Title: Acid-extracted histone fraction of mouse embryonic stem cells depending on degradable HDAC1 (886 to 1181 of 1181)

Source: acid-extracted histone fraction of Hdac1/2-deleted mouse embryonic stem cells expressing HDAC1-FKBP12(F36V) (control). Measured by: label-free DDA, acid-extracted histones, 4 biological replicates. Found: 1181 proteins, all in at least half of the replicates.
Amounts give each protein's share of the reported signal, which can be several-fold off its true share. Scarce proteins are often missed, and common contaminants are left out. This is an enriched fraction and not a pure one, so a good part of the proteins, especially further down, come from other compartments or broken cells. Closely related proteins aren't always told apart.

Ctdspl2 — 11 ppm, found in 2 of 4
Myo1b — 11 ppm
Ythdf2 — 11 ppm, found in 3 of 4
Atf7 — 10 ppm
Fkbp1a — 10 ppm
Cnn3 — 10 ppm, found in 3 of 4
Kif22 — 10 ppm, found in 3 of 4
Ctnnbl1 — 10 ppm
Eif4h — 10 ppm, found in 3 of 4
Septin7 — 10 ppm
Vezf1 — 10 ppm
Ccna2 — 10 ppm, found in 3 of 4
Mcm4 — 10 ppm, found in 3 of 4
Cops4 — 10 ppm
Sumo1 — 10 ppm, found in 3 of 4
Crip2 — 10 ppm
Rab14 — 10 ppm, found in 3 of 4
Fdps — 10 ppm, found in 3 of 4
Cox4i1 — 9.9 ppm
Cdkn2aip — 9.9 ppm
Hint1 — 9.9 ppm, found in 2 of 4
Glipr2 — 9.8 ppm
Prdx3 — 9.7 ppm, found in 3 of 4
Psmb4 — 9.6 ppm, found in 3 of 4
Ddx49 — 9.6 ppm, found in 3 of 4
Iqgap1 — 9.6 ppm, found in 2 of 4
Rbm38/Rbm24 — 9.5 ppm, found in 2 of 4
Nsl1 — 9.5 ppm
Lad1 — 9.4 ppm, found in 3 of 4
Fam25a — 9.4 ppm
Htra1 — 9.3 ppm, found in 2 of 4
Gtf2f2 — 9.3 ppm
Klf3 — 9.3 ppm, found in 3 of 4
Plec — 9.1 ppm
Dad1 — 9.1 ppm, found in 3 of 4
Prr3 — 9 ppm
Sae1 — 9 ppm, found in 3 of 4
Ppp1ca — 9 ppm, found in 3 of 4
Hat1 — 9 ppm, found in 3 of 4
Thumpd1 — 8.9 ppm
Atp5pf — 8.9 ppm, found in 2 of 4
Txnl1 — 8.9 ppm
Exosc8 — 8.8 ppm, found in 3 of 4
Tex10 — 8.8 ppm, found in 3 of 4
Psmd14 — 8.7 ppm, found in 2 of 4
Plin3 — 8.6 ppm, found in 3 of 4
Znf22 — 8.6 ppm, found in 3 of 4
Dppa5a — 8.6 ppm
Nop14 — 8.6 ppm, found in 3 of 4
Srp72 — 8.6 ppm
Bsg — 8.6 ppm, found in 3 of 4
Ubap2 — 8.5 ppm, found in 3 of 4
Mtrex — 8.5 ppm
Ass1 — 8.5 ppm
Atp2a2 — 8.5 ppm, found in 3 of 4
Cops3 — 8.3 ppm
Nabp2 — 8.2 ppm
Znf281 — 8.1 ppm, found in 3 of 4
Dnajc19 — 8.1 ppm
Gnl2 — 8 ppm, found in 2 of 4
Ube2v1 — 8 ppm, found in 3 of 4
Chrac1 — 8 ppm
Smarcd1 — 7.9 ppm, found in 3 of 4
Eif3g — 7.8 ppm, found in 3 of 4
Psmc4 — 7.8 ppm, found in 3 of 4
Tufm — 7.8 ppm
Rbfox2/Rbfox1 — 7.8 ppm
Pcid2 — 7.7 ppm, found in 2 of 4
Shmt2 — 7.7 ppm, found in 2 of 4
Pgd — 7.7 ppm
Dld — 7.7 ppm, found in 3 of 4
Prdm2 — 7.7 ppm
Picalm — 7.6 ppm, found in 2 of 4
Ubr5 — 7.6 ppm, found in 3 of 4
Psmd3 — 7.6 ppm
Pin1 — 7.6 ppm, found in 3 of 4
Rfxap — 7.6 ppm, found in 3 of 4
Eif4e2 — 7.5 ppm, found in 3 of 4
Cdyl2 — 7.5 ppm, found in 2 of 4
Ppp2r5a — 7.5 ppm
Creb1 — 7.4 ppm, found in 3 of 4
Anxa6 — 7.4 ppm, found in 3 of 4
Khdrbs1 — 7.3 ppm, found in 2 of 4
Rrbp1 — 7.2 ppm, found in 2 of 4
Eftud2 — 7.2 ppm, found in 3 of 4
Calr — 7.2 ppm, found in 3 of 4
Thoc2 — 7.2 ppm
Dbn1 — 7.2 ppm, found in 3 of 4
Taf6 — 7.2 ppm, found in 3 of 4
Rfc3 — 7.1 ppm, found in 2 of 4
Pwwp2a — 7.1 ppm, found in 3 of 4
Etf1 — 7.1 ppm, found in 2 of 4
Mrrf — 7.1 ppm, found in 3 of 4
Abce1 — 7 ppm, found in 3 of 4
Cyb5r3 — 7 ppm, found in 2 of 4
Orc5 — 7 ppm, found in 2 of 4
Rangap1 — 6.9 ppm, found in 3 of 4
Ddx17 — 6.9 ppm, found in 2 of 4
Tom1 — 6.9 ppm, found in 3 of 4
Suclg1 — 6.9 ppm, found in 3 of 4
Pclaf — 6.9 ppm
Igf2bp2 — 6.8 ppm
Sec13 — 6.8 ppm, found in 3 of 4
Tdh — 6.7 ppm
Ldhb — 6.7 ppm
2410004B18Rik — 6.7 ppm, found in 3 of 4
Psma2 — 6.6 ppm, found in 2 of 4
Eif5b — 6.6 ppm
S100a6 — 6.6 ppm, found in 2 of 4
Taf4 — 6.6 ppm, found in 3 of 4
Ssbp1 — 6.6 ppm
Capza2/Capza1 — 6.5 ppm, found in 2 of 4
Rae1 — 6.5 ppm
Gtf2i — 6.4 ppm
Atp6v1h — 6.3 ppm, found in 3 of 4
Dnmt3l — 6.3 ppm
Scaf1 — 6.3 ppm, found in 2 of 4
Pnp — 6.3 ppm, found in 2 of 4
Cenpt — 6.3 ppm, found in 3 of 4
Myo1c — 6.3 ppm
Q922M7 (Ashwin) — 6.2 ppm
Mmtag2 — 6.2 ppm, found in 2 of 4
Zscan26 — 6.2 ppm, found in 2 of 4
Gstp1 — 6.2 ppm, found in 3 of 4
Psmc5 — 6.1 ppm
Ntmt1 — 6.1 ppm
Myo15a — 6 ppm, found in 2 of 4
Marcks — 6 ppm
Abcf1 — 6 ppm
Etfb — 5.9 ppm, found in 3 of 4
Csnk2a1 — 5.9 ppm
Dnm1l — 5.8 ppm, found in 3 of 4
Nat10 — 5.8 ppm, found in 3 of 4
Dazap1 — 5.7 ppm, found in 3 of 4
Pdhb — 5.7 ppm
Pfdn4 — 5.7 ppm, found in 3 of 4
Cetn3 — 5.7 ppm, found in 2 of 4
Pfdn5 — 5.7 ppm, found in 2 of 4
Celf1 — 5.7 ppm, found in 2 of 4
Cth — 5.7 ppm, found in 3 of 4
Ube2i — 5.7 ppm, found in 2 of 4
Kdm1a — 5.7 ppm, found in 2 of 4
Uqcrc2 — 5.6 ppm, found in 3 of 4
Dhx9 — 5.5 ppm, found in 2 of 4
Uqcrc1 — 5.5 ppm, found in 2 of 4
Usp14 — 5.5 ppm, found in 3 of 4
Pycr2 — 5.5 ppm, found in 2 of 4
Ndc1 — 5.5 ppm, found in 2 of 4
Anp32a/Anp32c — 5.5 ppm, found in 2 of 4
Edc4 — 5.3 ppm, found in 2 of 4
Lasp1 — 5.3 ppm, found in 3 of 4
Lbr — 5.3 ppm, found in 3 of 4
Terf2 — 5.2 ppm, found in 3 of 4
Msh6 — 5.2 ppm, found in 2 of 4
Srsf1 — 5.2 ppm, found in 2 of 4
Mbd2 — 5.2 ppm, found in 3 of 4
Umps — 5.1 ppm, found in 2 of 4
Zfp512b — 5.1 ppm, found in 2 of 4
Ess2 — 5.1 ppm
Lars1 — 5.1 ppm, found in 2 of 4
Nol12 — 5.1 ppm, found in 2 of 4
Matr3 — 5 ppm, found in 3 of 4
Fscn1 — 5 ppm, found in 2 of 4
Ppp2r5d — 5 ppm, found in 3 of 4
Hmgn3 — 5 ppm, found in 3 of 4
Rfc1 — 5 ppm, found in 3 of 4
Aurkb — 4.9 ppm
Msi2 — 4.9 ppm
Nup98 — 4.9 ppm
Pura — 4.9 ppm, found in 2 of 4
Capzb — 4.9 ppm, found in 3 of 4
Rad23b — 4.8 ppm, found in 2 of 4
Dlgap5 — 4.8 ppm, found in 3 of 4
Samd1 — 4.7 ppm, found in 3 of 4
Asns — 4.6 ppm, found in 3 of 4
Fmr1 — 4.6 ppm
Pwp1 — 4.6 ppm, found in 2 of 4
Cmss1 — 4.6 ppm, found in 3 of 4
Sugp1 — 4.5 ppm, found in 3 of 4
Prc1 — 4.5 ppm, found in 2 of 4
Vat1 — 4.5 ppm, found in 2 of 4
Elavl2/Elavl4 — 4.5 ppm, found in 2 of 4
Rpa3 — 4.5 ppm, found in 2 of 4
Ssr1 — 4.4 ppm, found in 2 of 4
Chaf1b — 4.4 ppm, found in 3 of 4
Ung — 4.4 ppm, found in 2 of 4
Map7 — 4.4 ppm, found in 2 of 4
Tomm40 — 4.3 ppm
Fam162a — 4.3 ppm, found in 2 of 4
Snd1 — 4.3 ppm, found in 3 of 4
Tpm4 — 4.3 ppm, found in 3 of 4
Rap1b/Rap1a — 4.2 ppm, found in 3 of 4
Pfkp — 4.2 ppm, found in 3 of 4
Ola1 — 4.2 ppm, found in 2 of 4
Rpa2 — 4.1 ppm, found in 3 of 4
Sun1 — 4.1 ppm, found in 3 of 4
Fnbp4 — 4.1 ppm, found in 3 of 4
Hmgxb4 — 4 ppm, found in 3 of 4
Ckap2l — 4 ppm, found in 2 of 4
Uri1 — 4 ppm, found in 3 of 4
Polr1e — 4 ppm, found in 2 of 4
Psmd12 — 4 ppm, found in 2 of 4
Cep43 — 4 ppm, found in 3 of 4
Atp5mf — 4 ppm, found in 2 of 4
Grpel1 — 3.9 ppm, found in 2 of 4
Dlst — 3.9 ppm, found in 2 of 4
Bax — 3.8 ppm, found in 2 of 4
1110059G10Rik — 3.8 ppm, found in 2 of 4
Sptbn2 — 3.8 ppm, found in 3 of 4
Tead1 — 3.7 ppm, found in 2 of 4
Rif1 — 3.7 ppm, found in 2 of 4
Cox6c — 3.7 ppm, found in 3 of 4
Sympk — 3.7 ppm, found in 3 of 4
Mnt — 3.7 ppm, found in 2 of 4
Prpf19 — 3.6 ppm, found in 2 of 4
Bzw1 — 3.5 ppm, found in 2 of 4
Brwd1 — 3.5 ppm, found in 2 of 4
Ddost — 3.5 ppm, found in 2 of 4
Ddx31 — 3.4 ppm, found in 2 of 4
Ppa1 — 3.4 ppm, found in 2 of 4
Trap1 — 3.4 ppm, found in 3 of 4
Qdpr — 3.2 ppm, found in 2 of 4
Tmem214 — 3.2 ppm, found in 2 of 4
Eif3c — 3.2 ppm, found in 2 of 4
Dnm2 — 3.1 ppm, found in 2 of 4
Arl6ip4 — 3.1 ppm, found in 2 of 4
Rbpj — 3 ppm, found in 2 of 4
Bud31 — 3 ppm, found in 2 of 4
Park7 — 3 ppm, found in 2 of 4
Wdr36 — 3 ppm, found in 2 of 4
Csde1 — 3 ppm, found in 2 of 4
Sltm — 3 ppm, found in 2 of 4
Srsf2 — 2.9 ppm, found in 2 of 4
Cnpy2 — 2.9 ppm, found in 2 of 4
Lamtor3 — 2.9 ppm, found in 2 of 4
Chmp5 — 2.9 ppm, found in 2 of 4
Jpt1 — 2.8 ppm, found in 2 of 4
Dync1h1 — 2.8 ppm, found in 2 of 4
Prmt1 — 2.8 ppm, found in 2 of 4
Hmmr — 2.7 ppm, found in 2 of 4
Tars1 — 2.7 ppm, found in 3 of 4
Sf3b3 — 2.7 ppm, found in 2 of 4
Nsmce3 — 2.7 ppm, found in 2 of 4
Prpf6 — 2.7 ppm, found in 2 of 4
Lamtor2 — 2.6 ppm, found in 2 of 4
Gm16368 — 2.6 ppm, found in 2 of 4
Dtd1 — 2.6 ppm, found in 2 of 4
Hyou1 — 2.6 ppm, found in 2 of 4
Zcchc3 — 2.6 ppm, found in 2 of 4
Glrx3 — 2.6 ppm, found in 2 of 4
Nmt1 — 2.5 ppm, found in 2 of 4
Dnajc7 — 2.4 ppm, found in 2 of 4
Hells — 2.4 ppm, found in 2 of 4
Nars1 — 2.4 ppm, found in 2 of 4
Ubqln1 — 2.4 ppm, found in 2 of 4
Shmt1 — 2.4 ppm, found in 2 of 4
Acly — 2.4 ppm, found in 2 of 4
Sod2 — 2.4 ppm, found in 2 of 4
Tipin — 2.3 ppm, found in 2 of 4
Cyb5b — 2.3 ppm, found in 2 of 4
Klf5 — 2.3 ppm, found in 2 of 4
Ppp1r9b — 2.3 ppm, found in 2 of 4
Btf3l4 — 2.2 ppm, found in 2 of 4
Rhox5 — 2.2 ppm, found in 2 of 4
Supt16h — 2.1 ppm, found in 2 of 4
Hibadh — 2.1 ppm, found in 2 of 4
Sart1 — 2.1 ppm, found in 2 of 4
Abcf2 — 2 ppm, found in 2 of 4
Actn3 — 2 ppm, found in 2 of 4
Ncapg — 2 ppm, found in 2 of 4
Fh — 1.9 ppm, found in 2 of 4
Hadha — 1.9 ppm, found in 2 of 4
Tubgcp2 — 1.9 ppm, found in 2 of 4
Psmd5 — 1.8 ppm, found in 2 of 4
Gtf2e2 — 1.8 ppm, found in 2 of 4
Leng1 — 1.8 ppm, found in 2 of 4
Rab1b — 1.8 ppm, found in 2 of 4
Tomm22 — 1.8 ppm, found in 2 of 4
Snap23 — 1.7 ppm, found in 2 of 4
Eif3a — 1.7 ppm, found in 2 of 4
Pcyox1l — 1.6 ppm, found in 2 of 4
Slc25a13 — 1.6 ppm, found in 2 of 4
Rab2a — 1.6 ppm, found in 2 of 4
Tor1aip1 — 1.5 ppm, found in 2 of 4
Znf532 — 1.5 ppm, found in 2 of 4
Ciapin1 — 1.3 ppm, found in 2 of 4
Dhrs7b — 1.3 ppm, found in 2 of 4
Vcl — 1.3 ppm, found in 2 of 4
Mov10 — 1.2 ppm, found in 2 of 4
Lig1 — 1.2 ppm, found in 2 of 4
Prdx5 — 1.1 ppm, found in 2 of 4
Farsa — 1 ppm, found in 2 of 4
Csrp2 — 0.95 ppm, found in 2 of 4
Zfr — 0.84 ppm, found in 2 of 4
Clint1 — 0.57 ppm, found in 2 of 4
Ensa — 0.39 ppm, found in 2 of 4